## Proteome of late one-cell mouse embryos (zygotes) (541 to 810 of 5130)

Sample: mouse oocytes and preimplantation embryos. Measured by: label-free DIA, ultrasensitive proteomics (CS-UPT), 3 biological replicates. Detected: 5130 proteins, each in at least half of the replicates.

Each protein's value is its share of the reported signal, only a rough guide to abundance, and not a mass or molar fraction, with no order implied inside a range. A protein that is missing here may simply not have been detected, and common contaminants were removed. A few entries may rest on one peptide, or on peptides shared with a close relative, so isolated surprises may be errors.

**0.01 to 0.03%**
Alanine--tRNA ligase, cytoplasmic (Aars1); Short/branched chain specific acyl-CoA dehydrogenase, mitochondrial (Acadsb); Cytosolic acyl coenzyme A thioester hydrolase (Acot7); Long-chain-fatty-acid--CoA ligase 1 (Acsl1); Alpha-actinin-4 (Actn4); Actin-related protein 2 (Actr2); Actin-related protein 3 (Actr3); Adenosine deaminase (Ada); Disintegrin and metalloproteinase domain-containing protein 10 (Adam10); Alcohol dehydrogenase 1 (Adh1); ADP-ribosylhydrolase ARH1 (Adprh); AH receptor-interacting protein (Aip); Aldehyde dehydrogenase family 16 member A1 (Aldh16a1); Acidic leucine-rich nuclear phosphoprotein 32 family member B (Anp32b); AP-1 complex subunit mu-1 (Ap1m1); AP-1 complex subunit mu-2 (Ap1m2); AP-2 complex subunit mu (Ap2m1); Rho GTPase-activating protein 12 (Arhgap12); ADP-ribosylation factor-like protein 3 (Arl3); Armadillo repeat-containing protein 10 (Armc10); Actin-related protein 2/3 complex subunit 3 (Arpc3); Actin-related protein 2/3 complex subunit 4 (Arpc4); Histone chaperone ASF1B (Asf1b); Tether containing UBX domain for GLUT4 (Aspscr1); Autophagy protein 5 (Atg5); Atlastin-1 (Atl1); Atlastin-2 (Atl2).
ATP synthase F(1) complex subunit delta, mitochondrial (Atp5f1d); ATP synthase peripheral stalk subunit b, mitochondrial (Atp5pb); Renin receptor (Atp6ap2); V-type proton ATPase subunit C 1 (Atp6v1c1); V-type proton ATPase subunit G 3 (Atp6v1g3); V-type proton ATPase subunit H (Atp6v1h); Ataxin-2-like protein (Atxn2l); Large proline-rich protein BAG6 (Bag6); BAR/IMD domain-containing adapter protein 2-like 1 (Baiap2l1); Calmodulin-regulated spectrin-associated protein 3 (Camsap3); Cullin-associated NEDD8-dissociated protein 2 (Cand2); Calpain-1 catalytic subunit (Capn1); Cysteine--tRNA ligase, cytoplasmic (Cars1); T-complex protein 1 subunit epsilon (Cct5); Cell division control protein 42 homolog (Cdc42); Charged multivesicular body protein 2a (Chmp2a); Charged multivesicular body protein 4b (Chmp4b); Mitochondrial disaggregase (Clpb); Clathrin light chain A (Clta); Clusterin (Clu); Coatomer subunit beta (Copb1); Coatomer subunit gamma-1 (Copg1); Coatomer subunit gamma-2 (Copg2); COP9 signalosome complex subunit 2 (Cops2); COP9 signalosome complex subunit 5 (Cops5); Cytochrome c oxidase subunit 5A, mitochondrial (Cox5a); Cytochrome c oxidase subunit 7B, mitochondrial (Cox7b).
Carboxypeptidase A1 (Cpa1); Cysteine sulfinic acid decarboxylase (Csad); Catenin beta-1 (Ctnnb1); Cullin-4A (Cul4a); Pre-mRNA-splicing factor CWC25 homolog (Cwc25); Cytochrome b5 (Cyb5a); Cytochrome c1, heme protein, mitochondrial (Cyc1); Dolichyl-diphosphooligosaccharide--protein glycosyltransferase subunit DAD1 (Dad1); Serine/threonine-protein kinase DCLK2 (Dclk2); mRNA-decapping enzyme 1A (Dcp1a); Spliceosome RNA helicase Ddx39b (Ddx39b); Sphingolipid delta(4)-desaturase DES1 (Degs1); Dihydroorotate dehydrogenase (quinone), mitochondrial (Dhodh); Endoribonuclease Dicer (Dicer1); DnaJ homolog subfamily A member 2 (Dnaja2); DnaJ homolog subfamily A member 3, mitochondrial (Dnaja3); DnaJ homolog subfamily C member 7 (Dnajc7); Emopamil-binding protein-like (Ebpl); Enoyl-CoA hydratase domain-containing protein 3, mitochondrial (Echdc3); Elongation factor-like GTPase 1 (Efl1); EH domain-containing protein 4 (Ehd4); Eukaryotic translation initiation factor 1A, X-chromosomal (Eif1ax); Eukaryotic translation initiation factor 2A (Eif2a); Translation initiation factor eIF2B subunit epsilon (Eif2b5); Eukaryotic translation initiation factor 2 subunit 2 (Eif2s2); Eukaryotic translation initiation factor 3 subunit C (Eif3c); Eukaryotic translation initiation factor 3 subunit J-A (Eif3j1).
Eukaryotic translation initiation factor 4E type 1B (Eif4e1b); Eukaryotic translation initiation factor 4 gamma 1 (Eif4g1); Eukaryotic translation initiation factor 4H (Eif4h); Eukaryotic translation initiation factor 5 (Eif5); Eukaryotic translation initiation factor 5A-1 (Eif5a); Elongin-B (Elob); Phenylalanine--tRNA ligase beta subunit (Farsb); Fibronectin type III and SPRY domain-containing protein 1 (Fsd1); Ras GTPase-activating protein-binding protein 2 (G3bp2); Neutral alpha-glucosidase AB (Ganab); Glycine--tRNA ligase (Gars1); GDP-L-fucose synthase (Gfus); Glycerol kinase (Gk); Glomulin (Glmn); Glyoxalase domain-containing protein 4 (Glod4); Glutaredoxin-3 (Glrx3); GMP synthase [glutamine-hydrolyzing] (Gmps); Aspartate aminotransferase, cytoplasmic (Got1); Eukaryotic peptide chain release factor GTP-binding subunit ERF3B (Gspt2); Glutathione S-transferase P 1 (Gstp1); Glutathione S-transferase theta-2 (Gstt2); G2 and S phase-expressed protein 1 (Gtse1); Histone H1.8 (H1.8); Histidine--tRNA ligase, cytoplasmic (Hars1); Heterogeneous nuclear ribonucleoprotein A1 (Hnrnpa1); Heterogeneous nuclear ribonucleoproteins C1/C2 (Hnrnpc); Homeobox protein Hox-D11 (Hoxd11/Hoxa11/Hoxc11).
4-hydroxyphenylpyruvate dioxygenase-like protein (Hpdl); Isoamyl acetate-hydrolyzing esterase 1 homolog (Iah1); Interferon-induced transmembrane protein 3 (Ifitm3); Importin-5 (Ipo5); Importin-8 (Ipo8); Ras GTPase-activating-like protein IQGAP2 (Iqgap2); Keratin, type II cytoskeletal 8 (Krt8); Laminin subunit beta-1 (Lamb1); Lysosome-associated membrane glycoprotein 1 (Lamp1); Ragulator complex protein LAMTOR4 (Lamtor4); Mitochondrial proton/calcium exchanger protein (Letm1); Protein ERGIC-53 (Lman1); Rhombotin-1 (Lmo1); Phosphatidate phosphatase LPIN2 (Lpin2); U6 snRNA-associated Sm-like protein LSm1 (Lsm1); U6 snRNA-associated Sm-like protein LSm7 (Lsm7); Lysophospholipase-like protein 1 (Lyplal1); LYR motif-containing protein 4 (Lyrm4); Mitotic spindle assembly checkpoint protein MAD2A (Mad2l1); Dual specificity mitogen-activated protein kinase kinase 4 (Map2k4); Microtubule-associated protein RP/EB family member 1 (Mapre1); Microtubule-associated protein RP/EB family member 2 (Mapre2); DNA replication licensing factor MCM6 (Mcm6); DNA replication licensing factor MCM7 (Mcm7); Male-enhanced antigen 1 (Mea1); Lactadherin (Mfge8); MICOS complex subunit Mic10 (Micos10).
MICOS complex subunit MIC13 (Micos13); Calcium uptake protein 1, mitochondrial (Micu1); Macrophage migration inhibitory factor (Mif); Malectin (Mlec); 3-mercaptopyruvate sulfurtransferase (Mpst); Cytochrome c oxidase subunit 2 (Mtco2); Monofunctional C1-tetrahydrofolate synthase, mitochondrial (Mthfd1l); Phosphatidylinositol-3-phosphate phosphatase MTMR7 (Mtmr7); Unconventional myosin-Vb (Myo5b); Myogenin (Myog); N-alpha-acetyltransferase 35, NatC auxiliary subunit (Naa35); N-alpha-acetyltransferase 50 (Naa50); Nucleolin (Ncl); NADH dehydrogenase [ubiquinone] 1 beta subcomplex subunit 11, mitochondrial (Ndufb11); NADH-ubiquinone oxidoreductase 75 kDa subunit, mitochondrial (Ndufs1); Peptide-N(4)-(N-acetyl-beta-glucosaminyl)asparagine amidase (Ngly1); NACHT, LRR and PYD domains-containing protein 4B (Nlrp4b); Puromycin-sensitive aminopeptidase (Npepps); Nuclear transport factor 2 (Nutf2); Obg-like ATPase 1 (Ola1); Oocyte-secreted protein 3 (Oosp3); Protein kinase C and casein kinase substrate in neurons protein 2 (Pacsin2); Bifunctional phosphoribosylaminoimidazole carboxylase/phosphoribosylaminoimidazole succinocarboxamide synthetase (Paics); Pantothenate kinase 3 (Pank3); PAX3- and PAX7-binding protein 1 (Paxbp1); Propionyl-CoA carboxylase beta chain, mitochondrial (Pccb); PEST proteolytic signal-containing nuclear protein (Pcnp).
3-phosphoinositide-dependent protein kinase 1 (Pdpk1); Prefoldin subunit 1 (Pfdn1); Prefoldin subunit 2 (Pfdn2); Profilin-1 (Pfn1); Profilin-2 (Pfn2); Phosphoglycerate mutase 1 (Pgam1); Phosphoglucomutase-1 (Pgm1); Glycerol-3-phosphate phosphatase (Pgp); Membrane-associated progesterone receptor component 2 (Pgrmc2); Phosphoinositide 3-kinase regulatory subunit 4 (Pik3r4); PITH domain-containing protein 1 (Pithd1); Phospholipase D1 (Pld1); DNA-directed RNA polymerase II subunit RPB4 (Polr2d); Guanine nucleotide-exchange factor SEC12 (Preb); Protein PRRC2C (Prrc2c); Thymus-specific serine protease (Prss16); Exopolyphosphatase PRUNE1 (Prune1); Proteasome subunit alpha type-3 (Psma3); Proteasome subunit alpha type-5 (Psma5); Proteasome subunit beta type-4 (Psmb4); 26S proteasome regulatory subunit 6B (Psmc4); 26S proteasome regulatory subunit 10B (Psmc6); 26S proteasome non-ATPase regulatory subunit 11 (Psmd11); Tyrosine-protein phosphatase non-receptor type 11 (Ptpn11); Poly(U)-binding-splicing factor PUF60 (Puf60); Ras-related protein Rab-18 (Rab18); Ras-related protein Rab-1A (Rab1a).
Ras-related protein Rab-1B (Rab1b); Ras-related protein Rab-2A (Rab2a); Rab3 GTPase-activating protein catalytic subunit (Rab3gap1); Ras-related protein Rab-5B (Rab5b); Ras-related protein Rap-1A (Rap1a); Histone-binding protein RBBP7 (Rbbp7); RNA binding motif protein, X-linked-like-1 (Rbmxl1); Protein RCC2 (Rcc2); Retinol dehydrogenase 11 (Rdh11); RAB11-binding protein RELCH (Relch); Transforming protein RhoA (Rhoa); Mitochondrial Rho GTPase 2 (Rhot2); Regulator of microtubule dynamics protein 3 (Rmdn3); Large ribosomal subunit protein uL22 (Rpl17); Large ribosomal subunit protein eL20 (Rpl18a); Large ribosomal subunit protein eL21 (Rpl21); Large ribosomal subunit protein eL24 (Rpl24); Large ribosomal subunit protein eL27 (Rpl27); Large ribosomal subunit protein eL34 (Rpl34); Small ribosomal subunit protein eS12 (Rps12); Small ribosomal subunit protein uS10 (Rps20); Small ribosomal subunit protein uS3 (Rps3); Small ribosomal subunit protein eS1 (Rps3a); Small ribosomal subunit protein eS8 (Rps8); Ras-related GTP-binding protein A (Rraga); Ribonucleoside-diphosphate reductase subunit M2 B (Rrm2b); RuvB-like 1 (Ruvbl1).
Phosphatidylinositol-3-phosphatase SAC1 (Sacm1l); Sorting and assembly machinery component 50 homolog (Samm50); Serine--tRNA ligase, cytoplasmic (Sars1); Spliceosome associated factor 3, U4/U6 recycling protein (Sart3); Succinate dehydrogenase [ubiquinone] flavoprotein subunit, mitochondrial (Sdha); SERPINE1 mRNA-binding protein 1 (Serbp1); Splicing factor, proline- and glutamine-rich (Sfpq); NAD-dependent protein deacylase sirtuin-5, mitochondrial (Sirt5); Ski oncogene (Ski); Solute carrier family 12 member 9 (Slc12a9); Solute carrier family 45 member 3 (Slc45a3); Probable RNA polymerase II nuclear localization protein SLC7A6OS (Slc7a6os); Staphylococcal nuclease domain-containing protein 1 (Snd1); Serine/arginine-rich splicing factor 4 (Srsf4); Serine/arginine-rich splicing factor 7 (Srsf7); Starch-binding domain-containing protein 1 (Stbd1); E3 ubiquitin-protein ligase CHIP (Stub1); Succinate--CoA ligase [ADP-forming] subunit beta, mitochondrial (Sucla2); Small ubiquitin-related modifier 2 (Sumo2); Surfeit locus protein 4 (Surf4); Synaptojanin-1 (Synj1); TAR DNA-binding protein 43 (Tardbp); Tax1-binding protein 3 (Tax1bp3); Transcription elongation factor A protein 1 (Tcea1); Mitochondrial import inner membrane translocase subunit TIM44 (Timm44); Transketolase-like protein 2 (Tktl2); Talin-1 (Tln1).
Transmembrane 9 superfamily member 2 (Tm9sf2); Transmembrane protein 201 (Tmem201); Transportin-1 (Tnpo1); Mitochondrial import receptor subunit TOM70 (Tomm70); Thiopurine S-methyltransferase (Tpmt); Heat shock protein 75 kDa, mitochondrial (Trap1); Tubulin gamma-2 chain (Tubg2); Elongation factor Tu, mitochondrial (Tufm); Thioredoxin domain-containing protein 12 (Txndc12); Thioredoxin domain-containing protein 17 (Txndc17); Ubiquitin-like modifier-activating enzyme 6 (Uba6); Ubiquitin-conjugating enzyme E2 K (Ube2k); Ubiquitin-conjugating enzyme E2 N (Ube2n); Ubiquitin-conjugating enzyme E2 S (Ube2s); Ubiquitin-conjugating enzyme E2 Z (Ube2z); Ubiquitin domain-containing protein UBFD1 (Ubfd1); UBX domain-containing protein 1 (Ubxn1); Cytochrome b-c1 complex subunit 7 (Uqcrb); Cytochrome b-c1 complex subunit 8 (Uqcrq); General vesicular transport factor p115 (Uso1); Ubiquitin carboxyl-terminal hydrolase 14 (Usp14); Vesicle-associated membrane protein-associated protein B (Vapb); Vacuolar ATPase assembly protein VMA12 (Vma12); Vacuolar protein sorting-associated protein 26A (Vps26a); Transcriptional coactivator YAP1 (Yap1); Zinc finger protein 57 (Zfp57); Protein zwilch homolog (Zwilch).